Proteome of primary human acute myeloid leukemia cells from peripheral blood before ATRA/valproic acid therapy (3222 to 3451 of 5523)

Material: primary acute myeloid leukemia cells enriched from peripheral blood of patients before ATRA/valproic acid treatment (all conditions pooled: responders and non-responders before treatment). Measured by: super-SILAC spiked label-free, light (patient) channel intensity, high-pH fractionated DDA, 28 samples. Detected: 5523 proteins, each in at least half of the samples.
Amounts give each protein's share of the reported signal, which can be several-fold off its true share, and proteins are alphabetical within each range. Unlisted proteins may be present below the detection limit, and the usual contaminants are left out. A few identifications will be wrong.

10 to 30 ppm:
  AAK1 – AP2-associated protein kinase 1 [Q2M2I8]
  ACAD10 – Acyl-CoA dehydrogenase family member 10 [Q6JQN1]
  ACP2 – Lysosomal acid phosphatase [P11117]
  ALG6 – Dolichyl pyrophosphate Man9GlcNAc2 alpha-1,3-glucosyltransferase [Q9Y672]
  ANAPC7 – Anaphase-promoting complex subunit 7 [Q9UJX3]
  APAF1 – Apoptotic protease-activating factor 1 [O14727]
  APIP – Methylthioribulose-1-phosphate dehydratase [Q96GX9]
  APLP2 – Amyloid beta precursor like protein 2 [Q06481]
  APOBEC3B – DNA dC->dU-editing enzyme APOBEC-3B [Q9UH17]
  ARHGAP30 – Rho GTPase-activating protein 30 [Q7Z6I6]
  ARID3A – AT-rich interactive domain-containing protein 3A [Q99856]
  ASMTL – Probable bifunctional dTTP/UTP pyrophosphatase/methyltransferase protein [O95671]
  ASPSCR1 – Tether containing UBX domain for GLUT4 [Q9BZE9]
  ATAD2 – ATPase family AAA domain-containing protein 2 [Q6PL18]
  ATF7IP – Activating transcription factor 7-interacting protein 1 [Q6VMQ6]
  ATG2B – Autophagy-related protein 2 homolog B [Q96BY7]
  ATP6AP1 – V-type proton ATPase subunit S1 [Q15904]
  BABAM1 – BRISC and BRCA1-A complex member 1 [Q9NWV8]
  BRAT1 – Integrator complex assembly factor BRAT1 [Q6PJG6]
  BRK1 – Protein BRICK1 [Q8WUW1]
  C6orf120 – UPF0669 protein C6orf120 [Q7Z4R8]
  CAMK2D – Calcium/calmodulin-dependent protein kinase type II subunit delta [Q13557]
  CDKN2AIPNL – CDKN2AIP N-terminal-like protein [Q96HQ2]
  CEBPB – CCAAT/enhancer-binding protein beta [P17676]
  CIAO2B – Cytosolic iron-sulfur assembly component 2B [Q9Y3D0]
  CNOT11 – CCR4-NOT transcription complex subunit 11 [Q9UKZ1]
  COL6A1 – Collagen alpha-1(VI) chain [P12109]
  COMMD1 – COMM domain-containing protein 1 [Q8N668]
  COX15 – Heme A synthase COX15 [Q7KZN9]
  CPD – Carboxypeptidase D [O75976]
  DBN1 – Drebrin [Q16643]
  DDX20 – Probable ATP-dependent RNA helicase DDX20 [Q9UHI6]
  DERL2 – Derlin-2 [Q9GZP9]
  DHRS1 – Dehydrogenase/reductase SDR family member 1 [Q96LJ7]
  DHX29 – ATP-dependent RNA helicase DHX29 [Q7Z478]
  DMAC2L – ATP synthase subunit s, mitochondrial [Q99766]
  DNAJC17 – DnaJ homolog subfamily C member 17 [Q9NVM6]
  DNAJC2 – DnaJ homolog subfamily C member 2 [Q99543]
  DSTN – Destrin [P60981]
  DUS3L – tRNA-dihydrouridine(47) synthase [NAD(P)(+)]-like [Q96G46]
  ECSIT – Evolutionarily conserved signaling intermediate in Toll pathway, mitochondrial [Q9BQ95]
  EED – Polycomb protein EED [O75530]
  EHBP1L1 – EH domain-binding protein 1-like protein 1 [Q8N3D4]
  EIF1B – Eukaryotic translation initiation factor 1b [O60739]
  EPB41L2 – Band 4.1-like protein 2 [O43491]
  EXOSC1 – Exosome complex component CSL4 [Q9Y3B2]
  FAAH – Fatty-acid amide hydrolase 1 [O00519]
  FAM3C – Protein FAM3C [Q92520]
  FCGR3A – Low affinity immunoglobulin gamma Fc region receptor III-A [P08637]
  FLAD1 – FAD synthase [Q8NFF5]
  FOXP1 – Forkhead box protein P1 [Q9H334]
  GCLC – Glutamate--cysteine ligase catalytic subunit [P48506]
  GFPT1 – Glutamine--fructose-6-phosphate aminotransferase [isomerizing] 1 [Q06210]
  GK/GK3 – Glycerol kinase [P32189]
  GMPPB – Mannose-1-phosphate guanylyltransferase catalytic subunit beta [Q9Y5P6]
  GMPR2 – GMP reductase 2 [Q9P2T1]
  GNG10/DNAJC25 – Guanine nucleotide-binding protein G(I)/G(S)/G(O) subunit gamma-10 [P50151]
  GOSR1 – Golgi SNAP receptor complex member 1 [O95249]
  GUK1 – Guanylate kinase [Q16774]
  HACD4 – Very-long-chain (3R)-3-hydroxyacyl-CoA dehydratase 4 [Q5VWC8]
  HBM – Hemoglobin subunit mu [Q6B0K9]
  HEATR5B – HEAT repeat-containing protein 5B [Q9P2D3]
  HEBP2 – Heme-binding protein 2 [Q9Y5Z4]
  HECTD3 – E3 ubiquitin-protein ligase HECTD3 [Q5T447]
  HGH1 – Protein HGH1 homolog [Q9BTY7]
  HSD17B8 – (3R)-3-hydroxyacyl-CoA dehydrogenase [Q92506]
  HSPA14 – Heat shock 70 kDa protein 14 [Q0VDF9]
  IER3IP1 – Immediate early response 3-interacting protein 1 [Q9Y5U9]
  IMP4 – U3 small nucleolar ribonucleoprotein protein IMP4 [Q96G21]
  IPO8 – Importin-8 [O15397]
  IRF2BP1 – Interferon regulatory factor 2-binding protein 1 [Q8IU81]
  KAT7 – Histone acetyltransferase KAT7 [O95251]
  KDSR – 3-ketodihydrosphingosine reductase [Q06136]
  LXN – Latexin [Q9BS40]
  MAN2B2 – Epididymis-specific alpha-mannosidase [Q9Y2E5]
  MAN2C1 – Alpha-mannosidase 2C1 [Q9NTJ4]
  MAP3K4 – Mitogen-activated protein kinase kinase kinase 4 [Q9Y6R4]
  MAX – Protein max [P61244]
  MBD1 – Methyl-CpG-binding domain protein 1 [Q9UIS9]
  MCTP2 – Multiple C2 and transmembrane domain-containing protein 2 [Q6DN12]
  MED12 – Mediator of RNA polymerase II transcription subunit 12 [Q93074]
  MED14 – Mediator of RNA polymerase II transcription subunit 14 [O60244]
  MGAT2 – Alpha-1,6-mannosyl-glycoprotein 2-beta-N-acetylglucosaminyltransferase [Q10469]
  MRPL21 – Large ribosomal subunit protein bL21m [Q7Z2W9]
  MRPL58 – Large ribosomal subunit protein mL62 [Q14197]
  NCBP2 – Nuclear cap-binding protein subunit 2 [P52298]
  NELFE – Negative elongation factor E [P18615]
  NFYA – Nuclear transcription factor Y subunit alpha [P23511]
  NFYB – Nuclear transcription factor Y subunit beta [P25208]
  NOSIP – Nitric oxide synthase-interacting protein [Q9Y314]
  NT5C – 5'(3')-deoxyribonucleotidase, cytosolic type [Q8TCD5]
  NUMB – Protein numb homolog [P49757]
  PCDH1 – Protocadherin-1 [Q08174]
  PCF11 – Pre-mRNA cleavage complex 2 protein Pcf11 [O94913]
  PCNT – Pericentrin [O95613]
  PELO – Protein pelota homolog [Q9BRX2]
  PHF3 – PHD finger protein 3 [Q92576]
  POLB – DNA polymerase beta [P06746]
  PPAT – Amidophosphoribosyltransferase [Q06203]
  PPIP5K2 – Inositol hexakisphosphate and diphosphoinositol-pentakisphosphate kinase 2 [O43314]
  PPP2R5C – Serine/threonine-protein phosphatase 2A 56 kDa regulatory subunit gamma isoform [Q13362]
  PRPSAP1 – Phosphoribosyl pyrophosphate synthase-associated protein 1 [Q14558]
  PSAT1 – Phosphoserine aminotransferase [Q9Y617]
  PSME3IP1 – PSME3-interacting protein [Q9GZU8]
  PUM2 – Pumilio homolog 2 [Q8TB72]
  QPRT – Nicotinate-nucleotide pyrophosphorylase [carboxylating] [Q15274]
  RARS2 – Probable arginine--tRNA ligase, mitochondrial [Q5T160]
  RCC1L – RCC1-like G exchanging factor-like protein [Q96I51]
  REPS1 – RalBP1-associated Eps domain-containing protein 1 [Q96D71]
  RGS10 – Regulator of G-protein signaling 10 [O43665]
  RGS19 – Regulator of G-protein signaling 19 [P49795]
  RNF126 – E3 ubiquitin-protein ligase RNF126 [Q9BV68]
  RPAP3 – RNA polymerase II-associated protein 3 [Q9H6T3]
  RPRD1A – Regulation of nuclear pre-mRNA domain-containing protein 1A [Q96P16]
  RRP8 – Ribosomal RNA-processing protein 8 [O43159]
  RSL24D1 – Probable ribosome biogenesis protein RLP24 [Q9UHA3]
  SAP30 – Histone deacetylase complex subunit SAP30 [O75446]
  SCAF8 – SR-related and CTD-associated factor 8 [Q9UPN6]
  SEC24B – Protein transport protein Sec24B [O95487]
  SMAD2/SMAD3 – Mothers against decapentaplegic homolog 2 [Q15796]
  SMARCAD1 – SWI/SNF-related matrix-associated actin-dependent regulator of chromatin subfamily A containing DEAD/H box 1 [Q9H4L7]
  SMC6 – Structural maintenance of chromosomes protein 6 [Q96SB8]
  SMN1 – Survival motor neuron protein [Q16637]
  SNAPIN – SNARE-associated protein Snapin [O95295]
  SNTB1 – Beta-1-syntrophin [Q13884]
  SNX12 – Sorting nexin-12 [Q9UMY4]
  SPAG9 – C-Jun-amino-terminal kinase-interacting protein 4 [O60271]
  SPI1 – Transcription factor PU.1 [P17947]
  STX5 – Syntaxin-5 [Q13190]
  SUPT4H1 – Transcription elongation factor SPT4 [P63272]
  SYF2 – Pre-mRNA-splicing factor SYF2 [O95926]
  TAF9 – Transcription initiation factor TFIID subunit 9 [Q16594]
  TGOLN2 – Trans-Golgi network integral membrane protein 2 [O43493]
  TLR8 – Toll-like receptor 8 [Q9NR97]
  TMEM209 – Transmembrane protein 209 [Q96SK2]
  TNFAIP2 – Tumor necrosis factor alpha-induced protein 2 [Q03169]
  TOMM5 – Mitochondrial import receptor subunit TOM5 homolog [Q8N4H5]
  TOX4 – TOX high mobility group box family member 4 [O94842]
  TRAM1 – Translocating chain-associated membrane protein 1 [Q15629]
  TRMT61A – tRNA (adenine(58)-N(1))-methyltransferase catalytic subunit TRMT61A [Q96FX7]
  UBR7 – Putative E3 ubiquitin-protein ligase UBR7 [Q8N806]
  UNC93B1 – Protein unc-93 homolog B1 [Q9H1C4]
  USP3 – Ubiquitin carboxyl-terminal hydrolase 3 [Q9Y6I4]
  USP4 – Ubiquitin carboxyl-terminal hydrolase 4 [Q13107]
  USP47 – Ubiquitin carboxyl-terminal hydrolase 47 [Q96K76]
  VCAN – Versican core protein [P13611]
  VNN1 – Pantetheinase [O95497]
  WAC – WW domain-containing adapter protein with coiled-coil [Q9BTA9]
  WDR74 – WD repeat-containing protein 74 [Q6RFH5]
  WIZ – Protein Wiz [O95785]
  XPC – DNA repair protein complementing XP-C cells [Q01831]
  XRCC4 – DNA repair protein XRCC4 [Q13426]
  XRN1 – 5'-3' exoribonuclease 1 [Q8IZH2]
  YTHDF2 – YTH domain-containing family protein 2 [Q9Y5A9]
  ZEB2 – Zinc finger E-box-binding homeobox 2 [O60315]
  ZFP91 – E3 ubiquitin-protein ligase ZFP91 [Q96JP5]
  ZHX3 – Zinc fingers and homeoboxes protein 3 [Q9H4I2]

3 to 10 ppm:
  ACACA – Acetyl-CoA carboxylase 1 [Q13085]
  ARMCX3 – Armadillo repeat-containing X-linked protein 3 [Q9UH62]
  ATL2 – Atlastin-2 [Q8NHH9]
  B3GAT3 – Galactosylgalactosylxylosylprotein 3-beta-glucuronosyltransferase 3 [O94766]
  BIRC6 – Dual E2 ubiquitin-conjugating enzyme/E3 ubiquitin-protein ligase BIRC6 [Q9NR09]
  BLOC1S3 – Biogenesis of lysosome-related organelles complex 1 subunit 3 [Q6QNY0]
  BMI1 – Polycomb complex protein BMI-1 [P35226]
  BORCS6 – BLOC-1-related complex subunit 6 [Q96GS4]
  CD55 – Complement decay-accelerating factor [P08174]
  CDK2AP1 – Cyclin-dependent kinase 2-associated protein 1 [O14519]
  CFH – Complement factor H [P08603]
  CHD2 – Chromodomain-helicase-DNA-binding protein 2 [O14647]
  CIB1 – Calcium and integrin-binding protein 1 [Q99828]
  CLP1 – Polyribonucleotide 5'-hydroxyl-kinase Clp1 [Q92989]
  CNOT6L – CCR4-NOT transcription complex subunit 6-like [Q96LI5]
  COX20 – Cytochrome c oxidase assembly protein COX20, mitochondrial [Q5RI15]
  DDX10 – Probable ATP-dependent RNA helicase DDX10 [Q13206]
  DENND10/DENND10P1 – DENN domain-containing protein 10 [Q8TCE6]
  DHRS7B – Dehydrogenase/reductase SDR family member 7B [Q6IAN0]
  EARS2 – Nondiscriminating glutamyl-tRNA synthetase EARS2, mitochondrial [Q5JPH6]
  EFL1 – Elongation factor-like GTPase 1 [Q7Z2Z2]
  ENY2 – Transcription and mRNA export factor ENY2 [Q9NPA8]
  FAM114A2 – Protein FAM114A2 [Q9NRY5]
  FANCI – Fanconi anemia group I protein [Q9NVI1]
  FCGR3B – Low affinity immunoglobulin gamma Fc region receptor III-B [O75015]
  GIMAP8 – GTPase IMAP family member 8 [Q8ND71]
  GNL2 – Nucleolar GTP-binding protein 2 [Q13823]
  GOSR2 – Golgi SNAP receptor complex member 2 [O14653]
  GTF3C5 – General transcription factor 3C polypeptide 5 [Q9Y5Q8]
  HEXIM1 – Protein HEXIM1 [O94992]
  HIRIP3 – HIRA-interacting protein 3 [Q9BW71]
  IKBKB – Inhibitor of nuclear factor kappa-B kinase subunit beta [O14920]
  IKBKG – NF-kappa-B essential modulator [Q9Y6K9]
  ING1 – Inhibitor of growth protein 1 [Q9UK53]
  LNPK – Endoplasmic reticulum junction formation protein lunapark [Q9C0E8]
  MED17 – Mediator of RNA polymerase II transcription subunit 17 [Q9NVC6]
  METTL13 – eEF1A lysine and N-terminal methyltransferase [Q8N6R0]
  MLST8 – Target of rapamycin complex subunit LST8 [Q9BVC4]
  MRM1 – rRNA methyltransferase 1, mitochondrial [Q6IN84]
  MRPL14 – Large ribosomal subunit protein uL14m [Q6P1L8]
  MRPL48 – Large ribosomal subunit protein mL48 [Q96GC5]
  MYH10 – Myosin-10 [P35580]
  NEK7 – Serine/threonine-protein kinase Nek7 [Q8TDX7]
  NPC1 – NPC intracellular cholesterol transporter 1 [O15118]
  NUDT3 – Diphosphoinositol polyphosphate phosphohydrolase 1 [O95989]
  ORC3 – Origin recognition complex subunit 3 [Q9UBD5]
  PCIF1 – mRNA (2'-O-methyladenosine-N(6)-)-methyltransferase [Q9H4Z3]
  PMF1 – Polyamine-modulated factor 1 [Q6P1K2]
  POLR2L – DNA-directed RNA polymerases I, II, and III subunit RPABC5 [P62875]
  PPP1R14B – Protein phosphatase 1 regulatory subunit 14B [Q96C90]
  PRKAR2B – cAMP-dependent protein kinase type II-beta regulatory subunit [P31323]
  PSME4 – Proteasome activator complex subunit 4 [Q14997]
  PUS7 – Pseudouridylate synthase 7 homolog [Q96PZ0]
  PXN – Paxillin [P49023]
  RNF114 – E3 ubiquitin-protein ligase RNF114 [Q9Y508]
  RRP15 – RRP15-like protein [Q9Y3B9]
  SERF2 – Small EDRK-rich factor 2 [P84101]
  SLC25A15 – Mitochondrial ornithine transporter 1 [Q9Y619]
  SLC27A4 – Long-chain fatty acid transport protein 4 [Q6P1M0]
  SPEN – Msx2-interacting protein [Q96T58]
  SPG7 – Mitochondrial inner membrane m-AAA protease component paraplegin [Q9UQ90]
  STK11IP – Serine/threonine-protein kinase 11-interacting protein [Q8N1F8]
  THAP11 – THAP domain-containing protein 11 [Q96EK4]
  THNSL1 – Threonine synthase-like 1 [Q8IYQ7]
  TOR2A – Torsin-2A [Q5JU69]
  TXLNA – Alpha-taxilin [P40222]
  UBAC2 – Ubiquitin-associated domain-containing protein 2 [Q8NBM4]
  UBE2A – Ubiquitin-conjugating enzyme E2 A [P49459]
  VPS39 – Vam6/Vps39-like protein [Q96JC1]
  VPS41 – Vacuolar protein sorting-associated protein 41 homolog [P49754]
  VPS4A – Vacuolar protein sorting-associated protein 4A [Q9UN37]
  WASH3P/WASH2P/WASHC1 – Putative WAS protein family homolog 3 [C4AMC7]
  WDR70 – WD repeat-containing protein 70 [Q9NW82]